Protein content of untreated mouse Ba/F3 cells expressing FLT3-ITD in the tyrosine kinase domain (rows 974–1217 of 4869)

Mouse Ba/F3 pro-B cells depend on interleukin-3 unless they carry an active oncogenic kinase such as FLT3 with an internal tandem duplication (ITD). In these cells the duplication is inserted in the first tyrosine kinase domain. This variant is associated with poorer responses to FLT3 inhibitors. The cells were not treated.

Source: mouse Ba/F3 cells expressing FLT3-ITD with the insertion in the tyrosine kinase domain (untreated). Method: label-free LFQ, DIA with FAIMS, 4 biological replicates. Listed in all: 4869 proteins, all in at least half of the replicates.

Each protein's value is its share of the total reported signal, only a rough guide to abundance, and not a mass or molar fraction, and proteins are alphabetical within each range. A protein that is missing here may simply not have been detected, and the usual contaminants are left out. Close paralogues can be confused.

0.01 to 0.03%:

| gene | protein |
| --- | --- |
| Acin1 | Apoptotic chromatin condensation inducer in the nucleus |
| Acsl4 | Long-chain-fatty-acid--CoA ligase 4 |
| Acss2 | Acetyl-coenzyme A synthetase, cytoplasmic |
| Adk | Adenosine kinase |
| Adpgk | ADP-dependent glucokinase |
| Ahcyl1 | S-adenosylhomocysteine hydrolase-like protein 1 |
| Aip | AH receptor-interacting protein |
| Aldh9a1 | 4-trimethylaminobutyraldehyde dehydrogenase |
| Anxa7 | Annexin A7 |
| Ap1g1 | AP-1 complex subunit gamma-1 |
| Ap1m1 | AP-1 complex subunit mu-1 |
| Ap2a2 | AP-2 complex subunit alpha-2 |
| Ap2b1 | AP-2 complex subunit beta |
| Ap2m1 | AP-2 complex subunit mu |
| Api5 | Apoptosis inhibitor 5 |
| Atad1 | Outer mitochondrial transmembrane helix translocase |
| Atp13a1 | Endoplasmic reticulum transmembrane helix translocase |
| Atp1b3 | Sodium/potassium-transporting ATPase subunit beta-3 |
| Atp5mf | ATP synthase F(0) complex subunit f, mitochondrial |
| Atp6v1b2 | V-type proton ATPase subunit B, brain isoform |
| Aurkb | Aurora kinase B |
| Bag6 | Large proline-rich protein BAG6 |
| Baiap2 | BAR/IMD domain-containing adapter protein 2 |
| Bola1 | BolA-like protein 1 |
| Brd4 | Bromodomain-containing protein 4 |
| Btk | Tyrosine-protein kinase BTK |
| Bysl | Bystin |
| Capn2 | Calpain-2 catalytic subunit |
| Capns1 | Calpain small subunit 1 |
| Cars1 | Cysteine--tRNA ligase, cytoplasmic |
| Casp3 | Caspase-3 |
| Ccdc88b | Coiled-coil domain-containing protein 88B |
| Celf2 | CUGBP Elav-like family member 2 |
| Cep55 | Centrosomal protein of 55 kDa |
| Cherp | Calcium homeostasis endoplasmic reticulum protein |
| Colgalt1 | Procollagen galactosyltransferase 1 |
| Cops3 | COP9 signalosome complex subunit 3 |
| Cops6 | COP9 signalosome complex subunit 6 |
| Cox5b | Cytochrome c oxidase subunit 5B, mitochondrial |
| Cpne1 | Copine-1 |
| Cpne3 | Copine-3 |
| Cpsf3 | Cleavage and polyadenylation specificity factor subunit 3 |
| Cpt2 | Carnitine O-palmitoyltransferase 2, mitochondrial |
| Cryz | Quinone oxidoreductase |
| Csnk2a2 | Casein kinase II subunit alpha' |
| Cstb | Cystatin-B |
| Ctsz | Cathepsin Z |
| Cul1 | Cullin-1 |
| Cul4b | Cullin-4B |
| Cyc1 | Cytochrome c1, heme protein, mitochondrial |
| Cyfip2 | Cytoplasmic FMR1-interacting protein 2 |
| Dars2 | Aspartate--tRNA ligase, mitochondrial |
| Ddx27 | Probable ATP-dependent RNA helicase DDX27 |
| Ddx47 | Probable ATP-dependent RNA helicase DDX47 |
| Dhx36 | ATP-dependent DNA/RNA helicase DHX36 |
| Dld | Dihydrolipoyl dehydrogenase, mitochondrial |
| Dlst | Dihydrolipoyllysine-residue succinyltransferase component of 2-oxoglutarate dehydrogenase complex, mitochondrial |
| Drg1 | Developmentally-regulated GTP-binding protein 1 |
| Dync1li1 | Cytoplasmic dynein 1 light intermediate chain 1 |
| Ebna1bp2 | Probable rRNA-processing protein EBP2 |
| Eef1e1 | Eukaryotic translation elongation factor 1 epsilon-1 |
| Eif2b2 | Translation initiation factor eIF2B subunit beta |
| Eif3g | Eukaryotic translation initiation factor 3 subunit G |
| Eif4b | Eukaryotic translation initiation factor 4B |
| Eif4h | Eukaryotic translation initiation factor 4H |
| Elob | Elongin-B |
| Eloc | Elongin-C |
| Elp3 | Elongator complex protein 3 |
| Emilin2 | EMILIN-2 |
| Eml4 | Echinoderm microtubule-associated protein-like 4 |
| Ergic1 | Endoplasmic reticulum-Golgi intermediate compartment protein 1 |
| Ermp1 | Endoplasmic reticulum metallopeptidase 1 |
| Fkbp5 | Peptidyl-prolyl cis-trans isomerase FKBP5 |
| Fut8 | Alpha-(1,6)-fucosyltransferase |
| Gaa | Lysosomal alpha-glucosidase |
| Get3 | ATPase GET3 |
| Gfm1 | Elongation factor G, mitochondrial |
| Ggh | Gamma-glutamyl hydrolase |
| Gpd1l | Glycerol-3-phosphate dehydrogenase 1-like protein |
| Gps1 | COP9 signalosome complex subunit 1 |
| Grpel1 | GrpE protein homolog 1, mitochondrial |
| Gtf2f2 | General transcription factor IIF subunit 2 |
| Gzmb | Granzyme B(G,H) |
| H1-0 | Histone H1.0 |
| H2-D1 | H-2 class I histocompatibility antigen, D-K alpha chain |
| Hat1 | Histone acetyltransferase type B catalytic subunit |
| Hdac2 | Histone deacetylase 2 |
| Hectd1 | E3 ubiquitin-protein ligase HECTD1 |
| Hexb | Beta-hexosaminidase subunit beta |
| Hmgcs1 | Hydroxymethylglutaryl-CoA synthase, cytoplasmic |
| Hmgn5 | High mobility group nucleosome-binding domain-containing protein 5 |
| Hnrnpul1 | Heterogeneous nuclear ribonucleoprotein U-like protein 1 |
| Hsd17b12 | Very-long-chain 3-oxoacyl-CoA reductase |
| Hspbp1 | Hsp70-binding protein 1 |
| Idh3g | Isocitrate dehydrogenase [NAD] subunit gamma 1, mitochondrial |
| Ifitm3 | Interferon-induced transmembrane protein 3 |
| Ik | Protein Red |
| Ilf2 | Interleukin enhancer-binding factor 2 |
| Impdh1 | Inosine-5'-monophosphate dehydrogenase 1 |
| Iqgap2 | Ras GTPase-activating-like protein IQGAP2 |
| Irf2bp2 | Interferon regulatory factor 2-binding protein 2 |
| Itga2b | Integrin alpha-IIb |
| Kdm1a | Lysine-specific histone demethylase 1A |
| Kif11 | Kinesin-like protein KIF11 |
| Kpna2 | Importin subunit alpha-1 |
| Lrrc40 | Leucine-rich repeat-containing protein 40 |
| Lsm4 | U6 snRNA-associated Sm-like protein LSm4 |
| Lypla2 | Acyl-protein thioesterase 2 |
| M6pr | Cation-dependent mannose-6-phosphate receptor |
| Magohb/Magoh | Protein mago nashi homolog 2 |
| Map4 | Microtubule-associated protein 4 |
| Mat2b | Methionine adenosyltransferase 2 subunit beta |
| Mms19 | MMS19 nucleotide excision repair protein homolog |
| Mphosph10 | U3 small nucleolar ribonucleoprotein protein MPP10 |
| Mrto4 | mRNA turnover protein 4 homolog |
| Mtco1 | Cytochrome c oxidase subunit 1 |
| Mtco2 | Cytochrome c oxidase subunit 2 |
| Mtx2 | Metaxin-2 |
| Mycbp | c-Myc-binding protein |
| Myg1 | MYG1 exonuclease |
| Naa50 | N-alpha-acetyltransferase 50 |
| Ndufs3 | NADH dehydrogenase [ubiquinone] iron-sulfur protein 3, mitochondrial |
| Nln | Neurolysin, mitochondrial |
| Nmt1 | Glycylpeptide N-tetradecanoyltransferase 1 |
| Nob1 | RNA-binding protein NOB1 |
| Nol6 | Nucleolar protein 6 |
| Nup107 | Nuclear pore complex protein Nup107 |
| Nup133 | Nuclear pore complex protein Nup133 |
| Opa1 | Dynamin-like GTPase OPA1, mitochondrial |
| Osbp | Oxysterol-binding protein 1 |
| Osbpl8 | Oxysterol-binding protein-related protein 8 |
| Oxct1 | Succinyl-CoA:3-ketoacid coenzyme A transferase 1, mitochondrial |
| Oxsr1 | Serine/threonine-protein kinase OSR1 |
| Pabpn1 | Polyadenylate-binding protein 2 |
| Pacs1 | Phosphofurin acidic cluster sorting protein 1 |
| Pak1ip1 | p21-activated protein kinase-interacting protein 1 |
| Pcm1 | Pericentriolar material 1 protein |
| Pdcd6 | Programmed cell death protein 6 |
| Pin1 | Peptidyl-prolyl cis-trans isomerase NIMA-interacting 1 |
| Pla2g4a | Cytosolic phospholipase A2 |
| Plbd2 | Putative phospholipase B-like 2 |
| Plod1 | Procollagen-lysine,2-oxoglutarate 5-dioxygenase 1 |
| Plrg1 | Pleiotropic regulator 1 |
| Pmpca | Mitochondrial-processing peptidase subunit alpha |
| Pnpt1 | Polyribonucleotide nucleotidyltransferase 1, mitochondrial |
| Ppp1r7 | Protein phosphatase 1 regulatory subunit 7 |
| Prpf31 | U4/U6 small nuclear ribonucleoprotein Prp31 |
| Prpf4 | U4/U6 small nuclear ribonucleoprotein Prp4 |
| Prpf40a | Pre-mRNA-processing factor 40 homolog A |
| Psmb5 | Proteasome subunit beta type-5 |
| Psmd4 | 26S proteasome non-ATPase regulatory subunit 4 |
| Psmg3 | Proteasome assembly chaperone 3 |
| Ptpn11 | Tyrosine-protein phosphatase non-receptor type 11 |
| Puf60 | Poly(U)-binding-splicing factor PUF60 |
| Pus7 | Pseudouridylate synthase 7 homolog |
| Pygb | Glycogen phosphorylase, brain form |
| Rab14 | Ras-related protein Rab-14 |
| Rab2a | Ras-related protein Rab-2A |
| Rad21 | Double-strand-break repair protein rad21 homolog |
| Rad50 | DNA repair protein RAD50 |
| Rae1 | mRNA export factor |
| Rap1gds1 | Rap1 GTPase-GDP dissociation stimulator 1 |
| Rbm14 | RNA-binding protein 14 |
| Rbm15 | RNA-binding protein 15 |
| Rbm8a | RNA-binding protein 8A |
| Rfc5 | Replication factor C subunit 5 |
| Rnpep | Aminopeptidase B |
| Rpl7l1 | Large ribosomal subunit protein uL30-like 1 |
| Rrm2 | Ribonucleoside-diphosphate reductase subunit M2 |
| Rrp1 | Ribosomal RNA processing protein 1 homolog A |
| Rrs1 | Ribosome biogenesis regulatory protein homolog |
| Rsu1 | Ras suppressor protein 1 |
| Rtn3 | Reticulon-3 |
| Rtn4 | Reticulon-4 |
| Sdf2l1 | Stromal cell-derived factor 2-like protein 1 |
| Sdhb | Succinate dehydrogenase [ubiquinone] iron-sulfur subunit, mitochondrial |
| Sdhc | Succinate dehydrogenase cytochrome b560 subunit, mitochondrial |
| Sec31a | Protein transport protein Sec31A |
| Septin6 | Septin-6 |
| Sf3a2 | Splicing factor 3A subunit 2 |
| Skic8 | Superkiller complex protein 8 |
| Slc25a11 | Mitochondrial 2-oxoglutarate/malate carrier protein |
| Slirp | SRA stem-loop-interacting RNA-binding protein, mitochondrial |
| Smarca4 | SWI/SNF-related matrix-associated actin-dependent regulator of chromatin subfamily A member 4 |
| Snrpb2 | U2 small nuclear ribonucleoprotein B'' |
| Sod2 | Superoxide dismutase [Mn], mitochondrial |
| Srrm2 | Serine/arginine repetitive matrix protein 2 |
| Srsf5 | Serine/arginine-rich splicing factor 5 |
| Ssr1 | Translocon-associated protein subunit alpha |
| Stag2 | Cohesin subunit SA-2 |
| Stat1 | Signal transducer and activator of transcription 1 |
| Stfa2 | Stefin-2 |
| Stk26 | Serine/threonine-protein kinase 26 |
| Stk4 | Serine/threonine-protein kinase 4 |
| Stxbp2 | Syntaxin-binding protein 2 |
| Supt6h | Transcription elongation factor SPT6 |
| Tax1bp1 | Tax1-binding protein 1 homolog |
| Tbl3 | Transducin beta-like protein 3 |
| Tbrg4 | FAST kinase domain-containing protein 4 |
| Tcea1 | Transcription elongation factor A protein 1 |
| Tfg | TFG protein |
| Them6 | Protein THEM6 |
| Thoc2 | THO complex subunit 2 |
| Thoc3 | THO complex subunit 3 |
| Thumpd1 | THUMP domain-containing protein 1 |
| Timm44 | Mitochondrial import inner membrane translocase subunit TIM44 |
| Tiprl | TIP41-like protein |
| Tmem43 | Transmembrane protein 43 |
| Tra2b | Transformer-2 protein homolog beta |
| Trmt112 | Multifunctional methyltransferase subunit TRM112-like protein |
| Trmt2a | tRNA (uracil-5-)-methyltransferase homolog A |
| Tsnax | Translin-associated protein X |
| Tuba4a | Tubulin alpha-4A chain |
| Tubg1/Tubg2 | Tubulin gamma-1 chain |
| Tyms | Thymidylate synthase |
| U2af1 | Splicing factor U2AF 35 kDa subunit |
| Ubap2 | Ubiquitin-associated protein 2 |
| Ube2k | Ubiquitin-conjugating enzyme E2 K |
| Ube2m | NEDD8-conjugating enzyme Ubc12 |
| Ube3a | Ubiquitin-protein ligase E3A |
| Ufc1 | Ubiquitin-fold modifier-conjugating enzyme 1 |
| Uqcrfs1 | Cytochrome b-c1 complex subunit Rieske, mitochondrial |
| Uso1 | General vesicular transport factor p115 |
| Usp39 | Ubiquitin carboxyl-terminal hydrolase 39 |
| Usp4 | Ubiquitin carboxyl-terminal hydrolase 4 |
| Usp47 | Ubiquitin carboxyl-terminal hydrolase 47 |
| Utp14a | U3 small nucleolar RNA-associated protein 14 homolog A |
| Utp15 | U3 small nucleolar RNA-associated protein 15 homolog |
| Utp20 | Small subunit processome component 20 homolog |
| Vbp1 | Prefoldin subunit 3 |
| Vps13c | Intermembrane lipid transfer protein VPS13C |
| Wapl | Wings apart-like protein homolog |
| Wdr3 | WD repeat-containing protein 3 |
| Wdr36 | WD repeat domain 36 |
| Wdr43 | WD repeat-containing protein 43 |
| Wdr75 | WD repeat-containing protein 75 |
| Xpo5 | Exportin-5 |
| Xpot | Exportin-T |
| Ythdf2 | YTH domain-containing family protein 2 |
| Ywhah | 14-3-3 protein eta |
| Zc3h15 | Zinc finger CCCH domain-containing protein 15 |
| Zc3hav1 | Zinc finger CCCH-type antiviral protein 1 |
| Zmpste24 | CAAX prenyl protease 1 homolog |
| Zpr1 | Zinc finger protein ZPR1 |